## Fatty acids and organic acids in EDTA blood plasma from urban adolescents in an asthma cohort (reversed-phase negative mode)

EDTA plasma was collected at enrollment from non-fasting adolescents in a Denver cohort study, made up mostly of urban children with asthma. The cohort was designed to link exposures such as tobacco smoke, polycyclic aromatic hydrocarbons, phthalates and volatile organic compounds to metabolic and inflammatory responses and to asthma severity. Metabolites were extracted with acetonitrile and profiled by untargeted high-resolution reversed-phase LC-MS in negative ion mode.

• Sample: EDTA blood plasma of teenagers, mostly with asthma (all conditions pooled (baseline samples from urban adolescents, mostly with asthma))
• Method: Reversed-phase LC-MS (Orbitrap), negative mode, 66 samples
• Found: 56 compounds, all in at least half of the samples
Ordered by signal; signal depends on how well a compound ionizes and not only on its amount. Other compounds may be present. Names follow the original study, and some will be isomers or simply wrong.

• Linoleic acid
• Palmitic acid
• Lactic acid
• Stearic acid
• Palmitoleic acid
• Uric acid
• gamma-Linolenic acid
• Myristic acid
• Docosahexaenoic acid
• Glutamine
• Tryptophan
• Heptadecanoic acid
• Phenylalanine
• Histidine
• Lauric acid
• Hippuric acid
• Glyceric acid
• Tyrosine
• Phenylacetic acid
• Glutamic acid
• Ketobutyric acid
• Nonanoic acid
• Indoleacetic acid
• 2-Oxoglutaric acid
• Glycocholic acid
• 3-Hydroxy-3-methylglutaric acid
• Malic acid
• Indoleacetaldehyde
• Creatinine
• Serine
• Ureidopropionic acid
• Uridine
• Cystine
• Methionine
• Citrulline
• Caprylic acid
• Xanthine
• 5-Hydroxyindoleacetic acid
• Retinoic acid
• Cinnamic acid
• Oxalic acid
• Thyroxine
• Proline
• Cholic acid
• N-Acetylaspartic acid
• Homogentisic acid
• Quinic acid
• LTB4
• Hydroxynicotinic acid
• N-Acetylneuraminic acid
• Ferulic acid
• Aminoadipic acid
• N-Acetylglutamic acid
• N-Acetylasparagine
• Arachidic acid
• Ribose 5-phosphate

Long-chain fatty acids dominate, led by linoleic and palmitic acid with stearic, palmitoleic, myristic and docosahexaenoic acids, reflecting the circulating free fatty acid pool that ionizes well in negative mode. Lactic acid and uric acid also rank high. Diet-derived compounds such as hippuric, quinic and ferulic acid appear further down.